# U6 snRNA-associated Sm-like protein LSm6 (Lsm6), Mus musculus [P62313] (entries 1 to 152 of 305)

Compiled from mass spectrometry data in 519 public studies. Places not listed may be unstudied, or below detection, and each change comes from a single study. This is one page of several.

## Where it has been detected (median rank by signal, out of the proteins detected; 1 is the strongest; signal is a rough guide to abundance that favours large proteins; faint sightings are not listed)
mini-oocytes	no. 250 of 6000 (1 study)
pancreatic cancer organoids	no. 280 of 5100 (1 study)
late 2-cell embryo	no. 430 of 5200 (2 studies, 250 to 610)
full-grown oocytes	no. 400 of 3200 (2 studies, 300 to 490)
late 1-cell embryo	no. 530 of 5200 (2 studies, 230 to 830)
CD4+ T cells	no. 620 of 6100 (9 studies, middle half 550 to 1300)
neuroblastoma tumor	no. 750 of 8200 (2 studies, 560 to 950)
marginal zone B cells	no. 580 of 4900 (1 study)
splenic marginal zone B cells	no. 590 of 4900 (1 study)
splenic red pulp macrophages	no. 710 of 6400 (1 study)
peritoneal macrophages	no. 790 of 6800 (1 study)
MII oocytes	no. 710 of 5200 (3 studies, 160 to 890)
small cell lung cancer cells	no. 760 of 5700 (1 study)
pancreatic epithelial cells	no. 740 of 5400 (1 study)
pancreatic cancer cells	no. 860 of 7100 (1 study)
germinal vesicle oocytes	no. 630 of 3800 (2 studies, 620 to 640)
cultured microglia	no. 880 of 7000 (1 study)
microglia	no. 830 of 6100 (8 studies, middle half 470 to 1100)
embryonic cerebral cortex	no. 890 of 6200 (2 studies, 670 to 1100)
forepaw	no. 480 of 1800 (1 study)
pluripotent stem cells	no. 1000 of 7000 (1 study)
1-cell embryo	no. 540 of 2000 (2 studies, 480 to 610)
forearm bone	no. 970 of 6400 (1 study)
natural killer cells	no. 840 of 4600 (2 studies, 440 to 1200)
femur	no. 990 of 6200 (1 study)
pelvis	no. 990 of 6100 (1 study)
B cells	no. 1000 of 6000 (3 studies, 560 to 4100)
spinal cord stem cell cultures	no. 930 of 4900 (1 study)
Pfa1 cells	no. 860 of 4100 (1 study)
embryo	no. 1000 of 5400 (2 studies, 370 to 1700)
Neuro-2a cells	no. 1000 of 5200 (4 studies, 700 to 2100)
morula	no. 790 of 3300 (3 studies, 750 to 980)
EpH4 cells	no. 590 of 1800 (1 study)
J774A.1 cells	no. 1100 of 5900 (1 study)
γδT17 cells	no. 1100 of 6100 (1 study)
intestine	no. 1100 of 6000 (4 studies, 910 to 1500)
thymus	no. 1300 of 7800 (3 studies, 1200 to 1800)
metaphase II oocytes	no. 600 of 1600 (1 study)
2-cell embryo	no. 650 of 1800 (2 studies, 600 to 710)
BV-2 cells	no. 1200 of 6000 (3 studies, 1100 to 1300)
CD8+ T cells	no. 1200 of 6100 (14 studies, middle half 660 to 1500)
neocortex	no. 1100 of 5100 (1 study)
oocytes	no. 700 of 2000 (8 studies, middle half 510 to 1200)
neural progenitor cells	no. 1100 of 4600 (2 studies, 590 to 1500)
8-cell embryo	no. 770 of 2400 (3 studies, 560 to 840)
ovary	no. 1300 of 6900 (2 studies, 950 to 1700)
MEF cells	no. 1100 of 5100 (1 study)
spermatogonia	no. 1200 of 5900 (2 studies, 1000 to 1400)
spleen	no. 1300 of 6300 (12 studies, middle half 980 to 1800)
T cells	no. 1200 of 5100 (4 studies, 920 to 2800)
lung adenocarcinoma cells	no. 1200 of 5500 (1 study)
cardiac outflow tract	no. 1300 of 6200 (1 study)
leukemia stem cells	no. 1300 of 6100 (2 studies, 940 to 1600)
LM3 cells	no. 1200 of 5800 (1 study)
kidney medullary cells	no. 1100 of 4200 (1 study)
4-cell embryo	no. 750 of 2000 (3 studies, 640 to 780)
IMG microglial cells	no. 1500 of 7700 (2 studies, 1400 to 1600)
BMA3.1A7 cells	no. 1200 of 5500 (1 study)
Hepa 1-6 cells	no. 1300 of 6100 (2 studies, 460 to 2200)
cerebellum	no. 1400 of 6300 (6 studies, 1000 to 3100)
spermatocytes	no. 1400 of 7000 (1 study)
hepatoma cells	no. 1600 of 8600 (1 study)
GT1-7 cells	no. 1100 of 3700 (1 study)
calvaria	no. 1200 of 4600 (1 study)
neural stem cells	no. 1100 of 4000 (3 studies, 1000 to 2300)
retina	no. 1200 of 4500 (11 studies, middle half 920 to 1300)
mast cells	no. 1500 of 6600 (1 study)
cytotoxic T cells	no. 1500 of 6600 (5 studies, 1400 to 2600)
embryonic fibroblasts	no. 1500 of 6400 (21 studies, middle half 1200 to 1700)
Hoxb8 progenitor cells	no. 1300 of 4800 (1 study)
bone marrow	no. 1500 of 6200 (3 studies, 730 to 2000)
jejunum	no. 1400 of 5400 (3 studies, 830 to 2300)
somites	no. 1600 of 7500 (1 study)
lung	no. 1500 of 6300 (13 studies, middle half 1300 to 2600)
spinal cord neural stem cells	no. 1400 of 5400 (1 study)
dentate gyrus granule cell layer	no. 1200 of 3700 (1 study)
glomerulus	no. 1500 of 6200 (4 studies, 1200 to 1500)
primary myoblasts	no. 1400 of 5000 (2 studies, 830 to 1900)
cortical cultures (Mus musculus with Human alphaherpesvirus 1)	no. 1200 of 4100 (1 study)
anterior presomitic mesoderm	no. 1700 of 7500 (1 study)
mammary tumor cells	no. 1000 of 2800 (2 studies, 680 to 1400)
cortex	no. 1600 of 6700 (1 study)
preMegE bone marrow progenitors	no. 1300 of 4200 (1 study)
activated B cells	no. 1700 of 7800 (2 studies, 1300 to 2200)
activated splenocytes	no. 1400 of 5000 (1 study)
small intestine	no. 1700 of 6900 (1 study)
cancer-associated fibroblasts	no. 1500 of 5500 (1 study)
spleen B cells	no. 1500 of 5900 (2 studies, 1400 to 1700)
RAW264.7 cells	no. 1500 of 5300 (3 studies, 1300 to 2100)
intestinal organoids	no. 1400 of 4600 (3 studies, 1200 to 1900)
bone marrow pro/pre-B cells	no. 1300 of 4200 (1 study)
Hoxb8-FL cells	no. 1100 of 2600 (1 study)
blood basophils	no. 1300 of 3700 (1 study)
head	no. 1600 of 5800 (1 study)
preCFU-E bone marrow progenitors	no. 1400 of 4400 (1 study)
pancreatic islets	no. 1600 of 5900 (5 studies, 1200 to 5700)
cortical cultures	no. 1400 of 4200 (1 study)
posterior presomitic mesoderm	no. 1800 of 7400 (1 study)
blastocyst	no. 1400 of 4300 (4 studies, 870 to 1900)
RAW264.7 cells (Mus musculus with Streptococcus suis)	no. 1200 of 2800 (1 study)
cortical neurons	no. 1700 of 5800 (6 studies, 1000 to 5800)
spinal cord macrophages	no. 2000 of 8400 (1 study)
muscle stem cells	no. 1700 of 5900 (2 studies, 970 to 2400)
MH22a cells	no. 1800 of 6300 (1 study)
splenic CD4+ T cells	no. 920 of 1700 (1 study)
blood progenitor cells	no. 2000 of 8300 (1 study)
peritoneal mast cells	no. 1600 of 4700 (1 study)
neural retina	no. 1800 of 6200 (2 studies, 1100 to 2400)
peritoneal exudate cells	no. 1600 of 4700 (1 study)
Th2 cells	no. 1900 of 7100 (1 study)
blood myeloid cells	no. 1800 of 6000 (1 study)
C2C12 myotubes	no. 1400 of 3800 (3 studies, 1300 to 1700)
thoracic aorta	no. 2100 of 7900 (1 study)
round spermatids	no. 1800 of 6100 (2 studies, 1400 to 2200)
mIMCD-3 cells	no. 1700 of 5100 (2 studies, 1100 to 2300)
skeletal muscle	no. 1500 of 4200 (6 studies, 1200 to 2300)
intestinal epithelial cells	no. 2000 of 7300 (1 study)
hematopoietic progenitor cells	no. 1900 of 6600 (1 study)
lung tumor	no. 1700 of 5000 (2 studies, 1300 to 2100)
subcutaneous adipose tissue	no. 2300 of 8700 (1 study)
preosteoclasts	no. 1800 of 5600 (1 study)
visceral adipose tissue	no. 2300 of 8700 (1 study)
embryonic stem cells	no. 1700 of 4900 (24 studies, middle half 1100 to 2300)
bone marrow-derived macrophages	no. 1900 of 6200 (8 studies, middle half 1500 to 2600)
cecal submucosal edema	no. 1100 of 2100 (1 study)
synovial fluid cells	no. 1400 of 3100 (1 study)
Hoxb8-derived macrophages	no. 1800 of 5100 (2 studies, 1100 to 2500)
Paneth cells	no. 1700 of 4600 (1 study)
bone marrow inflammatory monocytes	no. 2100 of 6700 (1 study)
kidney tubules	no. 2000 of 6100 (2 studies, 1800 to 2100)
testis	no. 1900 of 5900 (7 studies, 970 to 2600)
hematopoietic stem cells	no. 1800 of 4900 (2 studies, 790 to 2800)
reprogrammed hepatocytes	no. 1600 of 3800 (1 study)
CLU177 cells	no. 1700 of 4100 (1 study)
spleen T cells	no. 1500 of 3300 (1 study)
sublingual gland	no. 1600 of 3900 (1 study)
Hoxb8-derived neutrophils	no. 1600 of 3900 (1 study)
immortalized bone marrow-derived macrophages	no. 1600 of 3900 (4 studies, 1200 to 2200)
gonadal white adipocytes	no. 2300 of 7600 (1 study)
Paneth cells (Mus musculus with Salmonella enterica)	no. 1800 of 4600 (1 study)
stomach	no. 2300 of 7700 (3 studies, 1300 to 4300)
gastric epithelial cells	no. 1800 of 4400 (1 study)
Ba/F3 cells	no. 1900 of 4900 (3 studies, 1500 to 1900)
AML12 cells	no. 1700 of 4100 (3 studies, 1200 to 1800)
pancreas	no. 2300 of 7400 (2 studies, 2300 to 2400)
NIH-3T3 cells	no. 2000 of 5300 (6 studies, 870 to 3200)
bEnd.3 cells	no. 2000 of 5300 (2 studies, 1900 to 2100)
back skin	no. 1600 of 3600 (1 study)
alveolar type 2 cells	no. 1700 of 3700 (1 study)
hippocampal CA pyramidal cell layer	no. 1700 of 3800 (1 study)
C2C12 myoblasts	no. 1100 of 1700 (1 study)
fetal liver HSPCs	no. 1700 of 3800 (1 study)